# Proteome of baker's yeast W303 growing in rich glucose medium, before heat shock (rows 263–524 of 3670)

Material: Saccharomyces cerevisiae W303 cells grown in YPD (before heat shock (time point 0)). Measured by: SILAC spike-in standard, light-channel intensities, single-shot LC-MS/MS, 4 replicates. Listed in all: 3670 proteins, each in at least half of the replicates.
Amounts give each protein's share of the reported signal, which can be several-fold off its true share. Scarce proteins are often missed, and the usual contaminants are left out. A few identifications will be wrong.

| rank | gene | name | share (%) | seen in |
| --- | --- | --- | --- | --- |
| 263 | NUP2 | Nucleoporin NUP2 | 0.033 | 4/4 |
| 264 | TPM1 | Tropomyosin-1 | 0.033 | 4/4 |
| 265 | RNA1 | Ran GTPase-activating protein 1 | 0.033 | 4/4 |
| 266 | WTM1 | Transcriptional modulator WTM1 | 0.033 | 4/4 |
| 267 | CRM1 | Exportin-1 | 0.033 | 4/4 |
| 268 | ARG7 | Arginine biosynthesis bifunctional protein ArgJ, mitochondrial | 0.033 | 4/4 |
| 269 | YGR130C | Uncharacterized protein YGR130C | 0.032 | 4/4 |
| 270 | LSP1 | Sphingolipid long chain base-responsive protein LSP1 | 0.032 | 4/4 |
| 271 | GLT1 | Glutamate synthase [NADH] | 0.032 | 4/4 |
| 272 | ATP1 | ATP synthase subunit alpha, mitochondrial | 0.032 | 4/4 |
| 273 | RPT6 | 26S proteasome regulatory subunit 8 homolog | 0.032 | 4/4 |
| 274 | FAA4 | Long-chain-fatty-acid--CoA ligase 4 | 0.032 | 4/4 |
| 275 | YMR226C | NADP-dependent 3-hydroxy acid dehydrogenase | 0.032 | 4/4 |
| 276 | DBP5 | ATP-dependent RNA helicase DBP5 | 0.032 | 4/4 |
| 277 | CCT3 | T-complex protein 1 subunit gamma | 0.032 | 4/4 |
| 278 | ERG10 | Acetyl-CoA acetyltransferase | 0.032 | 4/4 |
| 279 | VTC4 | Vacuolar transporter chaperone complex subunit 4 | 0.032 | 4/4 |
| 280 | RPF2 | Ribosome biogenesis protein RPF2 | 0.031 | 4/4 |
| 281 | ACS2 | Acetyl-coenzyme A synthetase 2 | 0.031 | 4/4 |
| 282 | SUI2 | Eukaryotic translation initiation factor 2 subunit alpha | 0.031 | 4/4 |
| 283 | RFA1 | Replication factor A protein 1 | 0.031 | 4/4 |
| 284 | ERG9 | Squalene synthase ERG9 | 0.031 | 4/4 |
| 285 | HOM3 | Aspartokinase | 0.031 | 4/4 |
| 286 | TPM2 | Tropomyosin-2 | 0.031 | 4/4 |
| 287 | ARF2/ARF1 | ADP-ribosylation factor 2 | 0.031 | 4/4 |
| 288 | TDH1 | Glyceraldehyde-3-phosphate dehydrogenase 1 | 0.031 | 4/4 |
| 289 | NAS6 | Probable 26S proteasome regulatory subunit p28 | 0.031 | 4/4 |
| 290 | PIM1 | Lon protease homolog, mitochondrial | 0.031 | 4/4 |
| 291 | ACB1 | Acyl-CoA-binding protein | 0.031 | 4/4 |
| 292 | ADE13 | Adenylosuccinate lyase | 0.031 | 4/4 |
| 293 | DAK1 | Dihydroxyacetone kinase 1 | 0.031 | 4/4 |
| 294 | NAP1 | Nucleosome assembly protein | 0.03 | 4/4 |
| 295 | LAT1 | Dihydrolipoyllysine-residue acetyltransferase component of pyruvate dehydrogenase complex, mitochondrial | 0.03 | 4/4 |
| 296 | DID2 | Vacuolar protein-sorting-associated protein 46 | 0.03 | 4/4 |
| 297 | RPS13 | Small ribosomal subunit protein uS15 | 0.03 | 4/4 |
| 298 | ARG1 | Argininosuccinate synthase | 0.03 | 4/4 |
| 299 | HIS1 | ATP phosphoribosyltransferase | 0.03 | 4/4 |
| 300 | ZWF1 | Glucose-6-phosphate 1-dehydrogenase | 0.03 | 4/4 |
| 301 | RPL22A | Large ribosomal subunit protein eL22A | 0.03 | 4/4 |
| 302 | NUG1 | Nuclear GTP-binding protein NUG1 | 0.029 | 4/4 |
| 303 | DED1 | ATP-dependent RNA helicase DED1 | 0.029 | 4/4 |
| 304 | RPS3 | Small ribosomal subunit protein uS3 | 0.029 | 4/4 |
| 305 | DEF1 | RNA polymerase II degradation factor 1 | 0.029 | 4/4 |
| 306 | RLI1 | Translation initiation factor RLI1 | 0.029 | 4/4 |
| 307 | DLD3 | D-2-hydroxyglutarate--pyruvate transhydrogenase DLD3 | 0.029 | 4/4 |
| 308 | SOD1 | Superoxide dismutase [Cu-Zn] | 0.029 | 4/4 |
| 309 | EIS1 | Eisosome protein 1 | 0.029 | 4/4 |
| 310 | SHM2 | Serine hydroxymethyltransferase, cytosolic | 0.029 | 4/4 |
| 311 | ADH3 | Alcohol dehydrogenase 3, mitochondrial | 0.029 | 4/4 |
| 312 | RPS10B | Small ribosomal subunit protein eS10B | 0.028 | 4/4 |
| 313 | RPL20A/RPL20B | Large ribosomal subunit protein eL20A | 0.028 | 4/4 |
| 314 | NEW1 | [NU+] prion formation protein 1 | 0.028 | 4/4 |
| 315 | PMR1 | Calcium-transporting ATPase 1 | 0.028 | 4/4 |
| 316 | GLK1 | Glucokinase-1 | 0.028 | 4/4 |
| 317 | TRP2 | Anthranilate synthase component 1 | 0.028 | 4/4 |
| 318 | SXM1 | Importin beta SMX1 | 0.028 | 4/4 |
| 319 | DUR1,2 | Urea amidolyase | 0.028 | 4/4 |
| 320 | PRT1 | Eukaryotic translation initiation factor 3 subunit B | 0.028 | 4/4 |
| 321 | ADO1 | Adenosine kinase | 0.028 | 4/4 |
| 322 | IMP3 | U3 small nucleolar ribonucleoprotein protein IMP3 | 0.028 | 4/4 |
| 323 | GCN20 | Protein GCN20 | 0.027 | 4/4 |
| 324 | APE3 | Aminopeptidase Y | 0.027 | 4/4 |
| 325 | MDH1 | Malate dehydrogenase, mitochondrial | 0.027 | 4/4 |
| 326 | ADE1 | Phosphoribosylaminoimidazole-succinocarboxamide synthase | 0.027 | 4/4 |
| 327 | CBR1 | NADH-cytochrome b5 reductase 1 | 0.027 | 4/4 |
| 328 | URA5 | Orotate phosphoribosyltransferase 1 | 0.027 | 4/4 |
| 329 | LSC2 | Succinate--CoA ligase [ADP-forming] subunit beta, mitochondrial | 0.027 | 4/4 |
| 330 | MET10 | Sulfite reductase [NADPH] flavoprotein component | 0.027 | 4/4 |
| 331 | MRD1 | Multiple RNA-binding domain-containing protein 1 | 0.027 | 4/4 |
| 332 | SEC53 | Phosphomannomutase | 0.027 | 4/4 |
| 333 | FRS1 | Phenylalanine--tRNA ligase beta subunit | 0.027 | 4/4 |
| 334 | YNL134C | Uncharacterized protein YNL134C | 0.027 | 4/4 |
| 335 | BFR2 | Protein BFR2 | 0.026 | 4/4 |
| 336 | PRO2 | Gamma-glutamyl phosphate reductase | 0.026 | 4/4 |
| 337 | ERG27 | 3-keto-steroid reductase ERG27 | 0.026 | 4/4 |
| 338 | ATP4 | ATP synthase subunit 4, mitochondrial | 0.026 | 4/4 |
| 339 | TOP1 | DNA topoisomerase 1 | 0.026 | 4/4 |
| 340 | SAM4 | Homocysteine S-methyltransferase 2 | 0.026 | 4/4 |
| 341 | PUT4 | Proline-specific permease | 0.026 | 3/4 |
| 342 | MDJ1 | DnaJ homolog 1, mitochondrial | 0.026 | 4/4 |
| 343 | ARO3 | Phospho-2-dehydro-3-deoxyheptonate aldolase, phenylalanine-inhibited | 0.026 | 4/4 |
| 344 | OM45 | Mitochondrial outer membrane protein OM45 | 0.026 | 4/4 |
| 345 | ATP3 | ATP synthase subunit gamma, mitochondrial | 0.026 | 4/4 |
| 346 | OST2 | Dolichyl-diphosphooligosaccharide--protein glycosyltransferase subunit OST2 | 0.026 | 4/4 |
| 347 | VPS29 | Vacuolar protein sorting-associated protein 29 | 0.026 | 4/4 |
| 348 | TSA1 | Peroxiredoxin TSA1 | 0.026 | 4/4 |
| 349 | APE2 | Aminopeptidase 2, mitochondrial | 0.026 | 4/4 |
| 350 | YMR099C | Glucose-6-phosphate 1-epimerase | 0.026 | 4/4 |
| 351 | RPN6 | 26S proteasome regulatory subunit RPN6 | 0.025 | 4/4 |
| 352 | LYS9 | Saccharopine dehydrogenase [NADP(+), L-glutamate-forming] | 0.025 | 4/4 |
| 353 | MMF1 | Protein MMF1, mitochondrial | 0.025 | 4/4 |
| 354 | TRR1 | Thioredoxin reductase 1 | 0.025 | 4/4 |
| 355 | RVB2 | RuvB-like protein 2 | 0.025 | 4/4 |
| 356 | HYR1 | Glutathione peroxidase-like peroxiredoxin HYR1 | 0.025 | 4/4 |
| 357 | CAM1 | Elongation factor 1-gamma 1 | 0.025 | 4/4 |
| 358 | ABF2 | ARS-binding factor 2, mitochondrial | 0.025 | 4/4 |
| 359 | SCS2 | Vesicle-associated membrane protein-associated protein SCS2 | 0.025 | 4/4 |
| 360 | YET1 | Endoplasmic reticulum transmembrane protein 1 | 0.025 | 4/4 |
| 361 | RPN5 | 26S proteasome regulatory subunit RPN5 | 0.025 | 4/4 |
| 362 | MIR1 | Mitochondrial phosphate carrier protein | 0.025 | 4/4 |
| 363 | SUB2 | ATP-dependent RNA helicase SUB2 | 0.024 | 4/4 |
| 364 | MBF1 | Multiprotein-bridging factor 1 | 0.024 | 4/4 |
| 365 | GLY1 | Low specificity L-threonine aldolase | 0.024 | 4/4 |
| 366 | HTB2 | Histone H2B.2 | 0.024 | 4/4 |
| 367 | ARO4 | Phospho-2-dehydro-3-deoxyheptonate aldolase, tyrosine-inhibited | 0.024 | 4/4 |
| 368 | CAT2 | Carnitine O-acetyltransferase, mitochondrial | 0.024 | 4/4 |
| 369 | VMA10 | V-type proton ATPase subunit G | 0.024 | 4/4 |
| 370 | PRO3 | Pyrroline-5-carboxylate reductase | 0.024 | 4/4 |
| 371 | BMH1 | Protein BMH1 | 0.024 | 4/4 |
| 372 | DBP2 | ATP-dependent RNA helicase DBP2 | 0.024 | 4/4 |
| 373 | FKS1 | 1,3-beta-glucan synthase component FKS1 | 0.024 | 4/4 |
| 374 | GCY1 | Glycerol 2-dehydrogenase (NADP(+)) | 0.024 | 4/4 |
| 375 | LEU9 | 2-isopropylmalate synthase 2, mitochondrial | 0.024 | 4/4 |
| 376 | RPO21 | DNA-directed RNA polymerase II subunit RPB1 | 0.024 | 4/4 |
| 377 | SUI3 | Eukaryotic translation initiation factor 2 subunit beta | 0.024 | 4/4 |
| 378 | CPR6 | Peptidyl-prolyl cis-trans isomerase CPR6 | 0.024 | 4/4 |
| 379 | YOP1 | Protein YOP1 | 0.024 | 4/4 |
| 380 | GCN1 | eIF-2-alpha kinase activator GCN1 | 0.024 | 4/4 |
| 381 | RPS27B/RPS27A | Small ribosomal subunit protein eS27B | 0.023 | 4/4 |
| 382 | HMF1 | Protein HMF1 | 0.023 | 4/4 |
| 383 | CCT8 | T-complex protein 1 subunit theta | 0.023 | 4/4 |
| 384 | GDH2 | NAD-specific glutamate dehydrogenase | 0.023 | 4/4 |
| 385 | PMI40 | Mannose-6-phosphate isomerase | 0.023 | 4/4 |
| 386 | PAM1 | Protein PAM1 | 0.023 | 4/4 |
| 387 | INO1 | Inositol-3-phosphate synthase | 0.023 | 4/4 |
| 388 | ADE12 | Adenylosuccinate synthetase | 0.023 | 4/4 |
| 389 | SRV2 | Adenylyl cyclase-associated protein | 0.023 | 4/4 |
| 390 | RPS25A | Small ribosomal subunit protein eS25A | 0.023 | 4/4 |
| 391 | SAC6 | Fimbrin | 0.023 | 4/4 |
| 392 | EFG1 | rRNA-processing protein EFG1 | 0.023 | 4/4 |
| 393 | MCR1 | NADH-cytochrome b5 reductase 2 | 0.022 | 4/4 |
| 394 | CCT5 | T-complex protein 1 subunit epsilon | 0.022 | 4/4 |
| 395 | UBC4 | Ubiquitin-conjugating enzyme E2 4 | 0.022 | 4/4 |
| 396 | MDN1 | Midasin | 0.022 | 4/4 |
| 397 | VTC2 | Vacuolar transporter chaperone complex subunit 2 | 0.022 | 4/4 |
| 398 | RPP2A | Large ribosomal subunit protein P2A | 0.022 | 4/4 |
| 399 | EDE1 | EH domain-containing and endocytosis protein 1 | 0.022 | 4/4 |
| 400 | CCT6 | T-complex protein 1 subunit zeta | 0.022 | 4/4 |
| 401 | PET10 | Protein PET10 | 0.022 | 4/4 |
| 402 | CIR2 | Probable electron transfer flavoprotein-ubiquinone oxidoreductase, mitochondrial | 0.022 | 4/4 |
| 403 | FPR1 | FK506-binding protein 1 | 0.022 | 4/4 |
| 404 | HTS1 | Histidine--tRNA ligase, mitochondrial | 0.022 | 4/4 |
| 405 | MRP8 | Uncharacterized protein MRP8 | 0.022 | 4/4 |
| 406 | VMA13 | V-type proton ATPase subunit H | 0.022 | 4/4 |
| 407 | SHM1 | Serine hydroxymethyltransferase, mitochondrial | 0.022 | 4/4 |
| 408 | QCR2 | Cytochrome b-c1 complex subunit 2, mitochondrial | 0.022 | 4/4 |
| 409 | IST2 | Increased sodium tolerance protein 2 | 0.022 | 4/4 |
| 410 | IFA38 | Very-long-chain 3-oxoacyl-CoA reductase | 0.021 | 4/4 |
| 411 | OYE2 | NADPH dehydrogenase 2 | 0.021 | 4/4 |
| 412 | IPI1 | Pre-rRNA-processing protein IPI1 | 0.021 | 4/4 |
| 413 | RPL6B | Large ribosomal subunit protein eL6B | 0.021 | 4/4 |
| 414 | GLR1 | Glutathione reductase | 0.021 | 4/4 |
| 415 | NCL1 | Multisite-specific tRNA:(cytosine-C(5))-methyltransferase | 0.021 | 4/4 |
| 416 | COF1 | Cofilin | 0.021 | 4/4 |
| 417 | LIA1 | Deoxyhypusine hydroxylase | 0.021 | 4/4 |
| 418 | HOG1 | Mitogen-activated protein kinase HOG1 | 0.021 | 4/4 |
| 419 | BGL2 | Glucan 1,3-beta-glucosidase | 0.021 | 4/4 |
| 420 | SPC1 | Signal peptidase complex subunit 1 | 0.021 | 4/4 |
| 421 | PRS1 | Ribose-phosphate pyrophosphokinase 1 | 0.021 | 4/4 |
| 422 | GRX2 | Glutaredoxin-2 | 0.021 | 4/4 |
| 423 | CUB1 | Cu(2+) suppressing and bleomycin sensitive protein 1 | 0.021 | 4/4 |
| 424 | LYS21 | Homocitrate synthase, mitochondrial | 0.021 | 4/4 |
| 425 | ARX1 | Probable metalloprotease ARX1 | 0.02 | 4/4 |
| 426 | RPP1B | Large ribosomal subunit protein P1B | 0.02 | 4/4 |
| 427 | SPT6 | Transcription elongation factor SPT6 | 0.02 | 4/4 |
| 428 | UBP12 | Ubiquitin carboxyl-terminal hydrolase 12 | 0.02 | 4/4 |
| 429 | SLA1 | Actin cytoskeleton-regulatory complex protein SLA1 | 0.02 | 4/4 |
| 430 | ECM33 | Cell wall protein ECM33 | 0.02 | 4/4 |
| 431 | HCR1 | Eukaryotic translation initiation factor 3 subunit J | 0.02 | 4/4 |
| 432 | COX4 | Cytochrome c oxidase subunit 4, mitochondrial | 0.02 | 4/4 |
| 433 | ERB1 | Ribosome biogenesis protein ERB1 | 0.02 | 4/4 |
| 434 | GAS1 | 1,3-beta-glucanosyltransferase GAS1 | 0.02 | 4/4 |
| 435 | GUK1 | Guanylate kinase | 0.02 | 4/4 |
| 436 | NOP13 | Nucleolar protein 13 | 0.02 | 4/4 |
| 437 | PYC2 | Pyruvate carboxylase 2 | 0.02 | 4/4 |
| 438 | URA7 | CTP synthase 1 | 0.02 | 4/4 |
| 439 | ATP14 | ATP synthase subunit H, mitochondrial | 0.02 | 4/4 |
| 440 | MRH1 | Protein MRH1 | 0.02 | 4/4 |
| 441 | UTP22 | U3 small nucleolar RNA-associated protein 22 | 0.02 | 4/4 |
| 442 | AIM9 | Altered inheritance of mitochondria protein 9, mitochondrial | 0.02 | 4/4 |
| 443 | TRM82 | tRNA (guanine-N(7)-)-methyltransferase non-catalytic subunit TRM82 | 0.019 | 4/4 |
| 444 | PRE8 | Proteasome subunit alpha type-2 | 0.019 | 4/4 |
| 445 | IDH2 | Isocitrate dehydrogenase [NAD] subunit 2, mitochondrial | 0.019 | 4/4 |
| 446 | HHF1 | Histone H4 | 0.019 | 4/4 |
| 447 | NOP7 | Pescadillo homolog | 0.019 | 4/4 |
| 448 | DCP2 | m7GpppN-mRNA hydrolase | 0.019 | 4/4 |
| 449 | AIM2 | Protein AIM2 | 0.019 | 4/4 |
| 450 | POL5 | rDNA transcriptional regulator POL5 | 0.019 | 4/4 |
| 451 | ALD3 | Aldehyde dehydrogenase [NAD(P)+] 2 | 0.019 | 4/4 |
| 452 | SRP1 | Importin subunit alpha | 0.019 | 4/4 |
| 453 | YMR027W | Damage-control phosphatase YMR027W | 0.019 | 4/4 |
| 454 | YKT6 | Synaptobrevin homolog YKT6 | 0.019 | 4/4 |
| 455 | RPA34 | DNA-directed RNA polymerase I subunit RPA34 | 0.019 | 4/4 |
| 456 | NOP2 | 25S rRNA (cytosine(2870)-C(5))-methyltransferase | 0.019 | 4/4 |
| 457 | WRS1 | Tryptophan--tRNA ligase, cytoplasmic | 0.019 | 4/4 |
| 458 | NSP1 | Nucleoporin NSP1 | 0.019 | 4/4 |
| 459 | GRE2 | NADPH-dependent methylglyoxal reductase GRE2 | 0.019 | 4/4 |
| 460 | GGA2 | ADP-ribosylation factor-binding protein GGA2 | 0.019 | 4/4 |
| 461 | TDH2 | Glyceraldehyde-3-phosphate dehydrogenase 2 | 0.019 | 4/4 |
| 462 | MDH3 | Malate dehydrogenase, peroxisomal | 0.019 | 4/4 |
| 463 | TIF4631 | Eukaryotic initiation factor 4F subunit p150 | 0.019 | 4/4 |
| 464 | SOF1 | Protein SOF1 | 0.019 | 4/4 |
| 465 | FRD1 | Fumarate reductase 1 | 0.019 | 4/4 |
| 466 | DBP3 | ATP-dependent RNA helicase DBP3 | 0.018 | 4/4 |
| 467 | PHO13 | 4-nitrophenylphosphatase | 0.018 | 4/4 |
| 468 | BAT1 | Branched-chain-amino-acid aminotransferase, mitochondrial | 0.018 | 4/4 |
| 469 | SPT16 | FACT complex subunit SPT16 | 0.018 | 4/4 |
| 470 | SVF1 | Ceramide-binding protein SVF1 | 0.018 | 4/4 |
| 471 | CDC33 | Eukaryotic translation initiation factor 4E | 0.018 | 4/4 |
| 472 | SEC23 | Protein transport protein SEC23 | 0.018 | 4/4 |
| 473 | PYP1 | Polyol phosphate phosphatase PYP1 | 0.018 | 4/4 |
| 474 | YMR074C | Uncharacterized protein YMR074C | 0.018 | 4/4 |
| 475 | SPF1 | Endoplasmic reticulum transmembrane helix translocase | 0.018 | 4/4 |
| 476 | APA1 | Protein APA1 | 0.018 | 4/4 |
| 477 | APT1 | Adenine phosphoribosyltransferase 1 | 0.018 | 4/4 |
| 478 | VTC3 | Vacuolar transporter chaperone 3 complex subunit 3 | 0.018 | 4/4 |
| 479 | NCP1 | NADPH--cytochrome P450 reductase | 0.018 | 4/4 |
| 480 | CIC1 | Proteasome-interacting protein CIC1 | 0.018 | 4/4 |
| 481 | YBT1 | ATP-dependent bile acid permease | 0.018 | 4/4 |
| 482 | IMD2 | Inosine-5'-monophosphate dehydrogenase 2 | 0.018 | 4/4 |
| 483 | TPA1 | Prolyl 3,4-dihydroxylase TPA1 | 0.018 | 4/4 |
| 484 | CYB2 | L-lactate dehydrogenase (cytochrome) | 0.018 | 4/4 |
| 485 | LSC1 | Succinate--CoA ligase [ADP-forming] subunit alpha, mitochondrial | 0.018 | 4/4 |
| 486 | YKL033W-A | Probable pseudouridine-5'-phosphatase YKL033W-A | 0.018 | 4/4 |
| 487 | HEH2 | Inner nuclear membrane protein HEH2 | 0.018 | 4/4 |
| 488 | VMA5 | V-type proton ATPase subunit C | 0.018 | 4/4 |
| 489 | FSH1 | Family of serine hydrolases 1 | 0.017 | 4/4 |
| 490 | CDC37 | Hsp90 co-chaperone Cdc37 | 0.017 | 4/4 |
| 491 | DIP2 | U3 small nucleolar RNA-associated protein 12 | 0.017 | 4/4 |
| 492 | NUM1 | Nuclear migration protein NUM1 | 0.017 | 4/4 |
| 493 | CCT2 | T-complex protein 1 subunit beta | 0.017 | 4/4 |
| 494 | YHM2 | Citrate/oxoglutarate carrier protein | 0.017 | 4/4 |
| 495 | CDC39 | General negative regulator of transcription subunit 1 | 0.017 | 4/4 |
| 496 | RPT5 | 26S proteasome regulatory subunit 6A | 0.017 | 4/4 |
| 497 | TIF3 | Eukaryotic translation initiation factor 4B | 0.017 | 4/4 |
| 498 | ERG5 | C-22 sterol desaturase ERG5 | 0.017 | 4/4 |
| 499 | UBP6 | Ubiquitin carboxyl-terminal hydrolase 6 | 0.017 | 4/4 |
| 500 | HEM14 | Protoporphyrinogen oxidase | 0.017 | 4/4 |
| 501 | HXT1 | Low-affinity glucose transporter HXT1 | 0.017 | 4/4 |
| 502 | YRB1 | Ran-specific GTPase-activating protein 1 | 0.017 | 4/4 |
| 503 | EMW1 | Essential for maintenance of the cell wall protein 1 | 0.017 | 4/4 |
| 504 | DYS1 | Deoxyhypusine synthase | 0.017 | 4/4 |
| 505 | SSA4 | Heat shock protein SSA4 | 0.017 | 4/4 |
| 506 | CAJ1 | Protein CAJ1 | 0.017 | 4/4 |
| 507 | MAK21 | Ribosome biogenesis protein MAK21 | 0.017 | 4/4 |
| 508 | YDL124W | NADPH-dependent alpha-keto amide reductase | 0.017 | 4/4 |
| 509 | RNR1 | Ribonucleoside-diphosphate reductase large chain 1 | 0.017 | 4/4 |
| 510 | TCB3 | Tricalbin-3 | 0.017 | 4/4 |
| 511 | RPA135 | DNA-directed RNA polymerase I subunit RPA135 | 0.017 | 4/4 |
| 512 | CNS1 | Hsp70/Hsp90 co-chaperone CNS1 | 0.017 | 4/4 |
| 513 | PAM18 | Mitochondrial import inner membrane translocase subunit TIM14 | 0.017 | 4/4 |
| 514 | LYS12 | Homoisocitrate dehydrogenase, mitochondrial | 0.017 | 4/4 |
| 515 | RPP2B | Large ribosomal subunit protein P2B | 0.017 | 4/4 |
| 516 | SEC21 | Coatomer subunit gamma | 0.016 | 4/4 |
| 517 | HMG1 | 3-hydroxy-3-methylglutaryl-coenzyme A reductase 1 | 0.016 | 4/4 |
| 518 | QRI1 | UDP-N-acetylglucosamine pyrophosphorylase | 0.016 | 4/4 |
| 519 | MRT4 | Ribosome assembly factor MRT4 | 0.016 | 4/4 |
| 520 | MYO2 | Myosin-2 | 0.016 | 4/4 |
| 521 | ADH6 | NADP-dependent alcohol dehydrogenase 6 | 0.016 | 4/4 |
| 522 | VAC8 | Vacuolar protein 8 | 0.016 | 4/4 |
| 523 | RUP1 | UBA domain-containing protein RUP1 | 0.016 | 4/4 |
| 524 | CDC12 | Cell division control protein 12 | 0.016 | 4/4 |